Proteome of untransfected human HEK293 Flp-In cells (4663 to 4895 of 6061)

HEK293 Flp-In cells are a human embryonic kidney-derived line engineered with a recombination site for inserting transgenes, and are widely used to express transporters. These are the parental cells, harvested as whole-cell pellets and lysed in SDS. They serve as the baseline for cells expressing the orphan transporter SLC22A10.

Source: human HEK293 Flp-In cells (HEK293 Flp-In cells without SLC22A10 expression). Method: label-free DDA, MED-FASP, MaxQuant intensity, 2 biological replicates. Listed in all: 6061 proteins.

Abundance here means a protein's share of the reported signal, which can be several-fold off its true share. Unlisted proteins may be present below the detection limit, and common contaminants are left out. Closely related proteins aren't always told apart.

gene	accession	description	amount (ppm)	found in
IRF2BPL	Q9H1B7	Probable E3 ubiquitin-protein ligase IRF2BPL	3.3	2/2
SLC25A32	Q9H2D1	Solute carrier family 25 member 32	3.3	1/2
MAPK9	P45984	Mitogen-activated protein kinase 9	3.3	1/2
NAA30	Q147X3	N-alpha-acetyltransferase 30	3.3	2/2
ACTR5	Q9H9F9	Actin-related protein 5	3.3	2/2
FAM53C	Q9NYF3	Protein FAM53C	3.3	1/2
CHMP4A	Q9BY43	Charged multivesicular body protein 4a	3.3	1/2
BCAM	P50895	Basal cell adhesion molecule	3.3	2/2
ERBB2	P04626	Receptor tyrosine-protein kinase erbB-2	3.3	1/2
OTULIN	Q96BN8	Ubiquitin thioesterase otulin	3.3	1/2
PHKB	Q93100	Phosphorylase b kinase regulatory subunit beta	3.3	1/2
TMT1B	Q6UX53	Thiol S-methyltransferase TMT1B	3.3	1/2
RSAD1	Q9HA92	Radical S-adenosyl methionine domain-containing protein 1, mitochondrial	3.3	2/2
SLC23A2	Q9UGH3	Solute carrier family 23 member 2	3.3	2/2
EFNB2	P52799	Ephrin-B2	3.3	2/2
ERC1/ERC2	Q8IUD2	ELKS/Rab6-interacting/CAST family member 1	3.3	1/2
ABCF3	Q9NUQ8	ATP-binding cassette sub-family F member 3	3.3	2/2
GTF2A2	P52657	Transcription initiation factor IIA subunit 2	3.3	1/2
CASP8	Q14790	Caspase-8	3.3	1/2
ERO1B	Q86YB8	ERO1-like protein beta	3.3	2/2
ATG16L1	Q676U5	Autophagy-related protein 16-1	3.3	1/2
DYM	Q7RTS9	Dymeclin	3.2	1/2
PDLIM3	Q53GG5	PDZ and LIM domain protein 3	3.2	2/2
SPATS2L	Q9NUQ6	SPATS2-like protein	3.2	1/2
SNX18	Q96RF0	Sorting nexin-18	3.2	2/2
CAMK1D	Q8IU85	Calcium/calmodulin-dependent protein kinase type 1D	3.2	2/2
TLCD3A	Q8TBR7	TLC domain-containing protein 3A	3.2	1/2
ARAP1	Q96P48	Arf-GAP with Rho-GAP domain, ANK repeat and PH domain-containing protein 1	3.2	2/2
TTI2	Q6NXR4	TELO2-interacting protein 2	3.2	2/2
SAP30	O75446	Histone deacetylase complex subunit SAP30	3.2	1/2
UNK	Q9C0B0	RING finger protein unkempt homolog	3.2	1/2
CHMP3	Q9Y3E7	Charged multivesicular body protein 3	3.2	1/2
SPG21	Q9NZD8	Maspardin	3.2	2/2
RPUSD2	Q8IZ73	Pseudouridylate synthase RPUSD2	3.2	1/2
MAN1A2	O60476	Mannosyl-oligosaccharide 1,2-alpha-mannosidase IB	3.2	1/2
RTKN	Q9BST9	Rhotekin	3.2	1/2
ATG9A	Q7Z3C6	Autophagy-related protein 9A	3.2	2/2
ALG3	Q92685	Dol-P-Man:Man(5)GlcNAc(2)-PP-Dol alpha-1,3-mannosyltransferase	3.2	2/2
WDR89	Q96FK6	WD repeat-containing protein 89	3.2	1/2
RRN3	Q9NYV6	RNA polymerase I-specific transcription initiation factor RRN3	3.2	1/2
SELENOK	Q9Y6D0	Selenoprotein K	3.2	2/2
MIDEAS	Q6PJG2	Mitotic deacetylase-associated SANT domain protein	3.2	2/2
ATP7B	P35670	Copper-transporting ATPase 2	3.2	1/2
ZDHHC13	Q8IUH4	Palmitoyltransferase ZDHHC13	3.2	2/2
MRC2	Q9UBG0	C-type mannose receptor 2	3.2	2/2
RRAGD/RRAGC	Q9NQL2	Ras-related GTP-binding protein D	3.2	1/2
SLC12A4	Q9UP95	Solute carrier family 12 member 4	3.2	1/2
FBXL20	Q96IG2	F-box/LRR-repeat protein 20	3.2	1/2
FOXA1	P55317	Hepatocyte nuclear factor 3-alpha	3.2	2/2
VPS26B	Q4G0F5	Vacuolar protein sorting-associated protein 26B	3.2	2/2
OARD1	Q9Y530	ADP-ribose glycohydrolase OARD1	3.1	2/2
EFR3A	Q14156	Protein EFR3 homolog A	3.1	1/2
COMMD4	Q9H0A8	COMM domain-containing protein 4	3.1	1/2
POP5	Q969H6	Ribonuclease P/MRP protein subunit POP5	3.1	1/2
RRAS	P10301	Ras-related protein R-Ras	3.1	1/2
MNAT1	P51948	CDK-activating kinase assembly factor MAT1	3.1	1/2
LUC7L2	Q9Y383	Putative RNA-binding protein Luc7-like 2	3.1	2/2
MSANTD7	A0A1W2PQ72	Myb/SANT-like DNA-binding domain-containing protein 7	3.1	2/2
CEP97	Q8IW35	Centrosomal protein of 97 kDa	3.1	1/2
PI4KB	Q9UBF8	Phosphatidylinositol 4-kinase beta	3.1	1/2
MCRIP1	C9JLW8	Mapk-regulated corepressor-interacting protein 1	3.1	2/2
ARB2A	Q8WUF8	Cotranscriptional regulator ARB2A	3.1	2/2
SMG8	Q8ND04	Nonsense-mediated mRNA decay factor SMG8	3.1	2/2
EML1	O00423	Echinoderm microtubule-associated protein-like 1	3.1	1/2
OSBPL10	Q9BXB5	Oxysterol-binding protein-related protein 10	3.1	2/2
AFF4	Q9UHB7	AF4/FMR2 family member 4	3.1	2/2
PDPR	Q8NCN5	Pyruvate dehydrogenase phosphatase regulatory subunit, mitochondrial	3.1	1/2
ELMO2	Q96JJ3	Engulfment and cell motility protein 2	3.1	1/2
THADA	Q6YHU6	tRNA (32-2'-O)-methyltransferase regulator THADA	3.1	1/2
COG8	Q96MW5	Conserved oligomeric Golgi complex subunit 8	3.1	1/2
PNPLA6	Q8IY17	Patatin-like phospholipase domain-containing protein 6	3.1	1/2
FUT8	Q9BYC5	Alpha-(1,6)-fucosyltransferase	3.1	1/2
ANAPC10	Q9UM13	Anaphase-promoting complex subunit 10	3	2/2
MTHFS	P49914	5-formyltetrahydrofolate cyclo-ligase	3	2/2
RASSF8	Q8NHQ8	Ras association domain-containing protein 8	3	1/2
ORC6	Q9Y5N6	Origin recognition complex subunit 6	3	1/2
GOLPH3L	Q9H4A5	Golgi phosphoprotein 3-like	3	1/2
PCYT2	Q99447	Ethanolamine-phosphate cytidylyltransferase	3	2/2
MTG1	Q9BT17	Mitochondrial ribosome-associated GTPase 1	3	1/2
ASDURF	L0R819	ASNSD1 upstream open reading frame protein	3	1/2
KAT6A	Q92794	Histone acetyltransferase KAT6A	3	2/2
USP3	Q9Y6I4	Ubiquitin carboxyl-terminal hydrolase 3	3	2/2
GCC1	Q96CN9	GRIP and coiled-coil domain-containing protein 1	3	1/2
WDR62	O43379	WD repeat-containing protein 62	3	2/2
TMEM222	Q9H0R3	Transmembrane protein 222	3	2/2
POU2F1	P14859	POU domain, class 2, transcription factor 1	3	2/2
RAB4B	P61018	Ras-related protein Rab-4B	3	2/2
DYNLT3	P51808	Dynein light chain Tctex-type 3	3	1/2
DIAPH2	O60879	Protein diaphanous homolog 2	3	1/2
SLC30A5	Q8TAD4	Proton-coupled zinc antiporter SLC30A5	3	2/2
ATG5	Q9H1Y0	Autophagy protein 5	3	1/2
MLLT3	P42568	Protein AF-9	3	2/2
RMND5A	Q9H871	E3 ubiquitin-protein transferase RMND5A	3	1/2
ZNG1B/ZNG1A	Q8IUF1	Zinc-regulated GTPase metalloprotein activator 1B	3	1/2
CXorf38	Q8TB03	Uncharacterized protein CXorf38	3	2/2
LXN	Q9BS40	Latexin	3	1/2
YIF1A	O95070	Protein YIF1A	3	2/2
TTC38	Q5R3I4	Tetratricopeptide repeat protein 38	3	1/2
GTPBP10	A4D1E9	GTP-binding protein 10	3	2/2
ARMH3	Q5T2E6	Armadillo-like helical domain-containing protein 3	3	2/2
ABR	Q12979	Active breakpoint cluster region-related protein	3	2/2
MED10	Q9BTT4	Mediator of RNA polymerase II transcription subunit 10	3	1/2
ACSS3	Q9H6R3	Acyl-CoA synthetase short-chain family member 3, mitochondrial	3	1/2
KHK	P50053	Ketohexokinase	3	2/2
HAUS1	Q96CS2	HAUS augmin-like complex subunit 1	3	2/2
TOMM40L	Q969M1	Mitochondrial import receptor subunit TOM40B	3	1/2
LPCAT4	Q643R3	Lysophospholipid acyltransferase LPCAT4	3	2/2
PRKD3	O94806	Serine/threonine-protein kinase D3	3	2/2
TM7SF2	O76062	Delta(14)-sterol reductase TM7SF2	2.9	1/2
NCBP2AS2	Q69YL0	Protein NCBP2AS2	2.9	1/2
PRKD1	Q15139	Serine/threonine-protein kinase D1	2.9	1/2
MAGI1	Q96QZ7	Membrane-associated guanylate kinase, WW and PDZ domain-containing protein 1	2.9	2/2
EYA3	Q99504	Protein phosphatase EYA3	2.9	2/2
RXRB	P28702	Retinoic acid receptor RXR-beta	2.9	1/2
ARL5B	Q96KC2	ADP-ribosylation factor-like protein 5B	2.9	1/2
PIMREG	Q9BSJ6	Protein PIMREG	2.9	2/2
LAMA4	Q16363	Laminin subunit alpha-4	2.9	1/2
NUDT16	Q96DE0	U8 snoRNA-decapping enzyme	2.9	2/2
FAM234B	A2RU67	Protein FAM234B	2.9	2/2
P2RX4	Q99571	P2X purinoceptor 4	2.9	2/2
PTER	Q96BW5	N-acetyltaurine hydrolase	2.9	1/2
TMEM230	Q96A57	Transmembrane protein 230	2.9	2/2
MINK1	Q8N4C8	Misshapen-like kinase 1	2.9	2/2
TLCD4	Q96MV1	TLC domain-containing protein 4	2.9	2/2
SPPL2A	Q8TCT8	Signal peptide peptidase-like 2A	2.9	1/2
TSPAN15	O95858	Tetraspanin-15	2.9	2/2
LCMT1	Q9UIC8	Leucine carboxyl methyltransferase 1	2.9	1/2
PDE6D	O43924	Retinal rod rhodopsin-sensitive cGMP 3',5'-cyclic phosphodiesterase subunit delta	2.9	1/2
PPP1R21	Q6ZMI0	Protein phosphatase 1 regulatory subunit 21	2.9	1/2
RTN1	Q16799	Reticulon-1	2.9	1/2
CWC25	Q9NXE8	Pre-mRNA-splicing factor CWC25 homolog	2.9	1/2
MLLT10	P55197	Protein AF-10	2.9	2/2
MED28	Q9H204	Mediator of RNA polymerase II transcription subunit 28	2.9	1/2
BSDC1	Q9NW68	BSD domain-containing protein 1	2.9	2/2
PIBF1	Q8WXW3	Progesterone-induced-blocking factor 1	2.9	1/2
CNTRL	Q7Z7A1	Centriolin	2.9	1/2
TSC22D3	Q99576	TSC22 domain family protein 3	2.9	1/2
ANAPC13	Q9BS18	Anaphase-promoting complex subunit 13	2.9	1/2
ADAM9	Q13443	Disintegrin and metalloproteinase domain-containing protein 9	2.9	2/2
CHST14	Q8NCH0	Carbohydrate sulfotransferase 14	2.9	2/2
DCTD	P32321	Deoxycytidylate deaminase	2.9	1/2
GPAT3	Q53EU6	Glycerol-3-phosphate acyltransferase 3	2.9	2/2
ASMTL	O95671	Probable bifunctional dTTP/UTP pyrophosphatase/methyltransferase protein	2.9	2/2
PCLAF	Q15004	PCNA-associated factor	2.9	2/2
HSF1	Q00613	Heat shock factor protein 1	2.9	2/2
SYVN1	Q86TM6	E3 ubiquitin-protein ligase synoviolin	2.9	1/2
FDX2	Q6P4F2	Ferredoxin-2, mitochondrial	2.9	2/2
BTN2A1	Q7KYR7	Butyrophilin subfamily 2 member A1	2.9	1/2
TTI1	O43156	TELO2-interacting protein 1 homolog	2.9	1/2
CYBC1	Q9BQA9	Cytochrome b-245 chaperone 1	2.8	1/2
INTS12	Q96CB8	Integrator complex subunit 12	2.8	2/2
RABGEF1	Q9UJ41	Rab5 GDP/GTP exchange factor	2.8	1/2
THAP11	Q96EK4	THAP domain-containing protein 11	2.8	1/2
TTK	P33981	Dual specificity protein kinase TTK	2.8	1/2
STARD7	Q9NQZ5	StAR-related lipid transfer protein 7, mitochondrial	2.8	2/2
GAN	Q9H2C0	Gigaxonin	2.8	2/2
FLYWCH2	Q96CP2	FLYWCH family member 2	2.8	1/2
SLC9A7	Q96T83	Sodium/hydrogen exchanger 7	2.8	1/2
ADAM17	P78536	Disintegrin and metalloproteinase domain-containing protein 17	2.8	1/2
ITPK1	Q13572	Inositol-tetrakisphosphate 1-kinase	2.8	1/2
RANGRF	Q9HD47	Ran guanine nucleotide release factor	2.8	1/2
TUT1	Q9H6E5	Speckle targeted PIP5K1A-regulated poly(A) polymerase	2.8	2/2
TRAPPC12	Q8WVT3	Trafficking protein particle complex subunit 12	2.8	1/2
RAB24	Q969Q5	Ras-related protein Rab-24	2.8	1/2
POM121	Q96HA1	Nuclear envelope pore membrane protein POM 121	2.8	2/2
ERICH5	Q6P6B1	Glutamate-rich protein 5	2.8	2/2
IQSEC1	Q6DN90	IQ motif and SEC7 domain-containing protein 1	2.8	1/2
RPP14	O95059	Ribonuclease P protein subunit p14	2.8	2/2
PTRH1	Q86Y79	Peptidyl-tRNA hydrolase	2.8	2/2
NME6	O75414	Nucleoside diphosphate kinase 6	2.8	2/2
TCAF1	Q9Y4C2	TRPM8 channel-associated factor 1	2.8	1/2
TUBGCP6	Q96RT7	Gamma-tubulin complex component 6	2.8	2/2
ZNF581	Q9P0T4	Zinc finger protein 581	2.8	2/2
PRPF39	Q86UA1	Pre-mRNA-processing factor 39	2.7	2/2
SMYD5	Q6GMV2	Protein-lysine N-trimethyltransferase SMYD5	2.7	1/2
STX10	O60499	Syntaxin-10	2.7	2/2
SH3BGRL	O75368	Adapter SH3BGRL	2.7	1/2
LEF1/TCF7L2	Q9UJU2	Lymphoid enhancer-binding factor 1	2.7	1/2
SIPA1L3	O60292	Signal-induced proliferation-associated 1-like protein 3	2.7	2/2
C19orf25	Q9UFG5	UPF0449 protein C19orf25	2.7	2/2
SPINDOC	Q9BUA3	Spindlin interactor and repressor of chromatin-binding protein	2.7	2/2
OTUD6B	Q8N6M0	Deubiquitinase OTUD6B	2.7	1/2
EXOC6B	Q9Y2D4	Exocyst complex component 6B	2.7	1/2
OXSM	Q9NWU1	3-oxoacyl-[acyl-carrier-protein] synthase, mitochondrial	2.7	2/2
SNX14	Q9Y5W7	Sorting nexin-14	2.7	1/2
FAM120B	Q96EK7	Constitutive coactivator of peroxisome proliferator-activated receptor gamma	2.7	2/2
DGCR8	Q8WYQ5	Microprocessor complex subunit DGCR8	2.7	1/2
GTF3C6	Q969F1	General transcription factor 3C polypeptide 6	2.7	1/2
HDAC3	O15379	Histone deacetylase 3	2.7	1/2
MAP3K20	Q9NYL2	Mitogen-activated protein kinase kinase kinase 20	2.7	1/2
CASP6	P55212	Caspase-6	2.7	1/2
CHMP7	Q8WUX9	Charged multivesicular body protein 7	2.7	2/2
STK4	Q13043	Serine/threonine-protein kinase 4	2.7	1/2
PUSL1	Q8N0Z8	tRNA pseudouridine synthase-like 1	2.7	2/2
EAPP	Q56P03	E2F-associated phosphoprotein	2.7	2/2
MTO1	Q9Y2Z2	5-taurinomethyluridine-[tRNA] synthase subunit MTO1, mitochondrial	2.7	1/2
PLEKHH1	Q9ULM0	Pleckstrin homology domain-containing family H member 1	2.7	1/2
EPHB4	P54760	Ephrin type-B receptor 4	2.7	1/2
ENTR1	Q96C92	Endosome-associated-trafficking regulator 1	2.7	1/2
UBAC1	Q9BSL1	Ubiquitin-associated domain-containing protein 1	2.7	2/2
PISD	Q9UG56	Phosphatidylserine decarboxylase proenzyme, mitochondrial	2.7	1/2
BTN3A2	P78410	Butyrophilin subfamily 3 member A2	2.7	1/2
MED8	Q96G25	Mediator of RNA polymerase II transcription subunit 8	2.7	1/2
PPP2R1B	P30154	Serine/threonine-protein phosphatase 2A 65 kDa regulatory subunit A beta isoform	2.7	1/2
CTU1	Q7Z7A3	Cytoplasmic tRNA 2-thiolation protein 1	2.6	2/2
TASOR2	Q5VWN6	Protein TASOR 2	2.6	2/2
MAEA	Q7L5Y9	E3 ubiquitin-protein transferase MAEA	2.6	1/2
DGKE	P52429	Diacylglycerol kinase epsilon	2.6	2/2
EPS8	Q12929	Epidermal growth factor receptor kinase substrate 8	2.6	2/2
ATXN3	P54252	Ataxin-3	2.6	2/2
ITM2B	Q9Y287	Integral membrane protein 2B	2.6	1/2
MED9	Q9NWA0	Mediator of RNA polymerase II transcription subunit 9	2.6	1/2
PDCD2	Q16342	Programmed cell death protein 2	2.6	2/2
TMEM63B	Q5T3F8	Mechanosensitive cation channel TMEM63B	2.6	1/2
STRIP1	Q5VSL9	Striatin-interacting protein 1	2.6	1/2
SLC11A2	P49281	Natural resistance-associated macrophage protein 2	2.6	1/2
PIK3R4	Q99570	Phosphoinositide 3-kinase regulatory subunit 4	2.6	1/2
EPN2	O95208	Epsin-2	2.6	1/2
TWNK	Q96RR1	Twinkle mtDNA helicase	2.6	2/2
AGPAT4	Q9NRZ5	1-acyl-sn-glycerol-3-phosphate acyltransferase delta	2.5	2/2
UBE2Q2	Q8WVN8	Ubiquitin-conjugating enzyme E2 Q2	2.5	1/2
NCOA6	Q14686	Nuclear receptor coactivator 6	2.5	2/2
WDR7	Q9Y4E6	WD repeat-containing protein 7	2.5	1/2
RALBP1	Q15311	RalA-binding protein 1	2.5	1/2
AGPAT2	O15120	1-acyl-sn-glycerol-3-phosphate acyltransferase beta	2.5	1/2
RASA1	P20936	Ras GTPase-activating protein 1	2.5	1/2
TMEM106B	Q9NUM4	Transmembrane protein 106B	2.5	2/2
MAN1B1	A0A804HK28	alpha-1,2-Mannosidase	2.5	2/2
YBEY	P58557	Endoribonuclease YbeY	2.5	1/2
SEC61A2	Q9H9S3	Protein transport protein Sec61 subunit alpha isoform 2	2.5	2/2
SLC38A10	Q9HBR0	Solute carrier family 38 member 10	2.5	2/2
TP53BP2	Q13625	Apoptosis-stimulating of p53 protein 2	2.5	1/2
IQGAP3	Q86VI3	Ras GTPase-activating-like protein IQGAP3	2.5	2/2